## Pseudobacteroides cellulosolvens secreted protein fraction (gel filtration peak II) from cellobiose-grown cultures (1 to 195 of 1170)

The cellulolytic anaerobe Pseudobacteroides cellulosolvens secretes cellulosomes, large complexes of carbohydrate-active enzymes held together by scaffoldin proteins through cohesin–dockerin binding. Stationary-phase culture supernatant from growth on cellobiose was concentrated over a 300 kDa membrane and fractionated by gel filtration. This sample is the second of two high-molecular-weight peaks that showed activity on carboxymethylcellulose.

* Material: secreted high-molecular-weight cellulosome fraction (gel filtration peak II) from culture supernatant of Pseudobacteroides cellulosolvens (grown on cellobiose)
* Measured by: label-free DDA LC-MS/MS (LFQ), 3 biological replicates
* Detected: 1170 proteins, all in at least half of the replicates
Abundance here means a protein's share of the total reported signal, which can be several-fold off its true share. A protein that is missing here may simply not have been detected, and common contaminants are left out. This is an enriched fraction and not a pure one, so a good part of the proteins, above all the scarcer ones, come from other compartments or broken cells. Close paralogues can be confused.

Bccel_4931 (S-layer domain-containing protein): 22%; Bccel_2753 (Cellulose 1,4-beta-cellobiosidase): 2.2%; Bccel_0979 (Aldehyde-alcohol dehydrogenase): 2%; Bccel_3831 (Pyruvate-flavodoxin oxidoreductase): 1.8%; Bccel_3672 (Cellulosome anchoring protein cohesin region): 1.7%; Bccel_5740 (Membrane-associated protease 1): 1.5%; pckG (Phosphoenolpyruvate carboxykinase): 1.4%; Bccel_3715 (Fructose-1,6-bisphosphate aldolase, class II): 1.4%; pgk (Phosphoglycerate kinase): 1.3%; Bccel_4663 (Malate dehydrogenase (Oxaloacetate-decarboxylating) (NADP(+))): 1.3%; Bccel_5737 (Leucine rich repeat 4): 1.3%; Bccel_5157 (Uncharacterized protein): 1.3%; Bccel_0986 (NADH dehydrogenase (Quinone)): 1.2%; Bccel_3834 (Endoglucanase): 1.2%; Bccel_3368 (Pyruvate, phosphate dikinase): 1.2%; Bccel_1491 (Beta-xylanase): 1.1%; rplL (50S ribosomal protein L7/L12): 0.95%; Bccel_5683 (Uncharacterized protein): 0.91%; groL (60 kDa chaperonin): 0.91%; Bccel_1922 (Copper amine oxidase-like domain-containing protein): 0.89%; Bccel_2280 (Hydrogenase, Fe-only): 0.88%; Bccel_4116 (Glutamate dehydrogenase): 0.83%; Bccel_1710 (Cysteine synthase): 0.79%; ispH (4-hydroxy-3-methylbut-2-enyl diphosphate reductase): 0.77%; Bccel_2050 (Cellulosome anchoring protein cohesin region): 0.73%; tig (Trigger factor): 0.73%; tpiA (Triosephosphate isomerase): 0.71%; Bccel_0485 (Cellulase): 0.7%; eno (Enolase): 0.7%.
groS (10 kDa chaperonin): 0.7%; Bccel_4537 (Phosphodiester glycosidase domain-containing protein): 0.67%; Bccel_2761 (Carbohydrate binding family 6): 0.63%; ilvC (Ketol-acid reductoisomerase (NADP(+))): 0.6%; Bccel_2281 (NADH dehydrogenase (Quinone)): 0.59%; dnaK (Chaperone protein DnaK): 0.57%; Bccel_1881 (Copper amine oxidase-like domain-containing protein): 0.55%; Bccel_0985 (Hydrogenase, Fe-only): 0.53%; Bccel_1254 (Carbohydrate binding family 6): 0.5%; tuf (Elongation factor Tu): 0.49%; Bccel_1790 (PDZ/DHR/GLGF domain protein): 0.47%; pgi (Glucose-6-phosphate isomerase): 0.45%; Bccel_3813 (Glucanase): 0.44%; Bccel_0499 (Anti-sigma-W factor RsiW): 0.44%; fusA (Elongation factor G): 0.43%; Bccel_4006 (Rubrerythrin): 0.42%; Bccel_1280 (Cellulase): 0.41%; ldh (L-lactate dehydrogenase): 0.36%; Bccel_4861 (HtrA2 peptidase): 0.35%; Bccel_1495 (Glycoside hydrolase family 5): 0.34%; Bccel_4701 (Secretion protein HlyD family protein): 0.33%; Bccel_0989 (Extracellular solute-binding protein family 1): 0.32%; Bccel_2019 (O-acetylhomoserine/O-acetylserine sulfhydrylase): 0.3%; Bccel_5208 (Copper amine oxidase-like domain-containing protein): 0.3%; Bccel_5861 (Uncharacterized protein): 0.3%; Bccel_4172 (Tryptophanase): 0.29%; Bccel_3755 (Glyceraldehyde-3-phosphate dehydrogenase): 0.29%; Bccel_2290 (Copper amine oxidase-like domain-containing protein): 0.29%; Bccel_3527 (Licheninase): 0.28%.
Bccel_3529 (Cell wall hydrolase/autolysin): 0.27%; pnp (Polyribonucleotide nucleotidyltransferase): 0.27%; ileS (Isoleucine--tRNA ligase): 0.27%; Bccel_2337 (Aconitate hydratase): 0.27%; Bccel_2005 (Glycosyltransferase 36): 0.27%; Bccel_3745 (Phosphotransferase system, phosphocarrier protein HPr): 0.26%; Bccel_2778 (ESAT-6-like protein): 0.25%; Bccel_1813 (Copper amine oxidase-like domain-containing protein): 0.25%; Bccel_1985 (PKD domain containing protein): 0.25%; Bccel_2557 (Glucanase): 0.25%; Bccel_5682 (Copper amine oxidase-like domain-containing protein): 0.25%; glyA (Serine hydroxymethyltransferase): 0.24%; metK (S-adenosylmethionine synthase): 0.24%; Bccel_4633 (Rubrerythrin): 0.23%; Bccel_3980 (Isocitrate dehydrogenase): 0.23%; rpsD (30S ribosomal protein S4): 0.23%; gpmI (2,3-bisphosphoglycerate-independent phosphoglycerate mutase): 0.22%; Bccel_4718 (Cellulose 1,4-beta-cellobiosidase): 0.22%; pdxS (Pyridoxal 5-phosphate synthase subunit PdxS): 0.22%; Bccel_0156 (Sporulation protein YtfJ): 0.22%; Bccel_1274 (Spore coat protein CotH): 0.22%; Bccel_1843 (Two component regulator three Y domain-containing protein): 0.22%; tsf (Elongation factor Ts): 0.22%; Bccel_0904 (Glycosyltransferase 36): 0.22%; Bccel_0502 (Calcineurin-like phosphoesterase superfamily domain containing protein): 0.21%; Bccel_1485 (Endoglucanase): 0.21%; Bccel_0334 (S-layer domain-containing protein): 0.21%; Bccel_4424 (Copper amine oxidase-like domain-containing protein): 0.21%; Bccel_0634 (Carbohydrate binding family 6): 0.21%.
iscS (Cysteine desulfurase IscS): 0.21%; Bccel_1477 (Propionyl-CoA carboxylase): 0.2%; Bccel_5400 (Cellulosome anchoring protein cohesin region): 0.2%; leuS (Leucine--tRNA ligase): 0.2%; Bccel_2116 (Copper amine oxidase-like domain-containing protein): 0.2%; Bccel_4539 (Copper amine oxidase-like domain-containing protein): 0.2%; Bccel_5189 (Endoglucanase): 0.19%; spoVG (Putative septation protein SpoVG): 0.19%; Bccel_3160 (Meso-diaminopimelate D-dehydrogenase): 0.18%; Bccel_1199 (Endoglucanase): 0.18%; rpoA (DNA-directed RNA polymerase subunit alpha): 0.18%; pheT (Phenylalanine--tRNA ligase beta subunit): 0.17%; thrS (Threonine--tRNA ligase): 0.17%; Bccel_4042 (SLH domain-containing protein): 0.17%; Bccel_3064 (Beta-xylanase): 0.17%; Bccel_0820 (Glucanase): 0.17%; rpoB (DNA-directed RNA polymerase subunit beta): 0.17%; Bccel_2284 (NADH-quinone oxidoreductase, E subunit): 0.16%; metG (Methionine--tRNA ligase): 0.16%; Bccel_1486 (Beta-xylanase): 0.16%; Bccel_2338 (Citrate synthase): 0.16%; Bccel_1297 (3-oxoacyl-[acyl-carrier-protein] synthase 2): 0.16%; Bccel_4594 (Phosphoserine aminotransferase): 0.16%; Bccel_1766 (Uncharacterized protein): 0.16%; fabH (3-oxoacyl-[acyl-carrier-protein] synthase 3): 0.16%; Bccel_2613 (Cold-shock DNA-binding domain protein): 0.16%; glnS (Glutamine--tRNA ligase): 0.15%; Bccel_1193 (Lipoprotein): 0.14%; Bccel_0928 (Copper amine oxidase-like domain-containing protein): 0.14%.
Bccel_2742 (ATPase AAA-2 domain protein): 0.14%; Bccel_3479 (Prepilin-type N-terminal cleavage/methylation domain-containing protein): 0.14%; ahcY (Adenosylhomocysteinase): 0.13%; Bccel_2655 (Transketolase): 0.13%; Bccel_5038 (Stress protein): 0.13%; secA (Protein translocase subunit SecA): 0.13%; Bccel_3466 (Integrase family protein): 0.13%; Bccel_4896 (Carboxylic ester hydrolase): 0.13%; Bccel_1807 (Copper amine oxidase-like domain-containing protein): 0.13%; Bccel_2661 (Uncharacterized protein): 0.12%; Bccel_1814 (PDZ/DHR/GLGF domain protein): 0.12%; Bccel_0520 (Cellulase): 0.12%; Bccel_3943 (Glycoside hydrolase family 5): 0.12%; Bccel_2823 (Glucanase): 0.12%; valS (Valine--tRNA ligase): 0.12%; Bccel_1986 (Peptidase domain protein): 0.12%; Bccel_5515 (RHS repeat-associated core domain containing protein-containing protein): 0.12%; Bccel_0513 (Gingipain R): 0.12%; Bccel_0913 (Dockerin domain-containing protein): 0.12%; Bccel_4170 (Carbamoyl-phosphate synthase (glutamine-hydrolyzing)): 0.12%; efp (Elongation factor P): 0.12%; xylA (Xylose isomerase): 0.11%; Bccel_2402 (Beta-lactamase domain protein): 0.11%; Bccel_1295 (Radical SAM domain protein): 0.11%; Bccel_3514 (Aspartokinase): 0.11%; Bccel_5216 (Cellulose 1,4-beta-cellobiosidase): 0.11%; Bccel_4825 (NC domain protein): 0.11%; Bccel_4583 (Beta-lactamase): 0.11%; Bccel_0992 (Endoglucanase): 0.11%.
Bccel_3709 (Heat shock protein Hsp90): 0.11%; trpB (Tryptophan synthase beta chain): 0.1%; Bccel_0547 (Phosphoglucomutase/phosphomannomutase alpha/beta/alpha domain I): 0.1%; Bccel_0058 (Double zinc ribbon): 0.1%; rplM (50S ribosomal protein L13): 0.1%; Bccel_4519 (Copper amine oxidase-like domain-containing protein): 0.1%; Bccel_5734 (Gp5/Type VI secretion system Vgr protein OB-fold domain-containing protein): 0.1%; leuC (3-isopropylmalate dehydratase large subunit): 0.099%; Bccel_5627 (Dockerin domain-containing protein): 0.099%; rplC (50S ribosomal protein L3): 0.099%; Bccel_4489 (Formate acetyltransferase): 0.099%; Bccel_1322 (Aminotransferase): 0.098%; tyrS (Tyrosine--tRNA ligase): 0.098%; Bccel_5738 (Uncharacterized protein): 0.097%; Bccel_4022 (DUF4367 domain-containing protein): 0.096%; Bccel_1565 (IMP dehydrogenase): 0.096%; Bccel_4909 (Uncharacterized protein): 0.095%; Bccel_2493 (Spore coat protein CotH): 0.095%; Bccel_2496 (Copper amine oxidase-like domain-containing protein): 0.094%; leuA (2-isopropylmalate synthase): 0.093%; Bccel_3606 (Copper amine oxidase-like domain-containing protein): 0.092%; Bccel_2735 (Cellulose 1,4-beta-cellobiosidase): 0.092%; Bccel_5221 (S-layer domain-containing protein): 0.092%; Bccel_3378 (Aspartyl-tRNA synthetase): 0.092%; Bccel_1670 (Copper amine oxidase-like domain-containing protein): 0.091%; rpsM (30S ribosomal protein S13): 0.09%; Bccel_1738 (Glucan endo-1,3-beta-D-glucosidase): 0.09%; Bccel_0290 (Cellulase): 0.089%; Bccel_1216 (Coagulation factor 5/8 type domain protein): 0.089%.
cysS (Cysteine--tRNA ligase): 0.089%; Bccel_2055 (YicC-like domain-containing protein): 0.088%; Bccel_3705 (Phosphoribosylformylglycinamidine synthase): 0.087%; Bccel_3838 (Histone family protein DNA-binding protein): 0.087%; rplW (50S ribosomal protein L23): 0.087%; Bccel_2587 (Histone family protein DNA-binding protein): 0.085%; Bccel_5635 (Dockerin domain-containing protein): 0.084%; guaA (GMP synthase [glutamine-hydrolyzing]): 0.084%; Bccel_1023 (YlbF family regulator): 0.083%; Bccel_4516 (Glutamyl-tRNA synthetase): 0.083%; Bccel_0987 (NADH dehydrogenase (Ubiquinone) 24 kDa subunit): 0.082%; clpP (ATP-dependent Clp protease proteolytic subunit): 0.082%; Bccel_1293 (Leucine-rich repeat-containing protein): 0.082%; Bccel_1402 (von Willebrand factor type A): 0.082%; Bccel_4932 (Dockerin domain-containing protein): 0.08%; Bccel_5621 (Dockerin domain-containing protein): 0.08%; hprK (HPr kinase/phosphorylase): 0.079%; Bccel_1366 (Regulator of chromosome condensation RCC1): 0.079%; Bccel_1504 (Methionine synthase): 0.079%; rplB (50S ribosomal protein L2): 0.078%; Bccel_0373 (Phosphate acetyltransferase): 0.078%.

One S-layer domain protein dominates this fraction, far above the GH48 cellobiosidase and scaffoldins. Glycolytic enzymes, chaperonins GroEL and GroES, elongation factors and ribosomal protein L7/L12 are prominent. That points to a large load of cytoplasmic material, probably from lysed cells or cell-surface debris, alongside the cellulosomal components.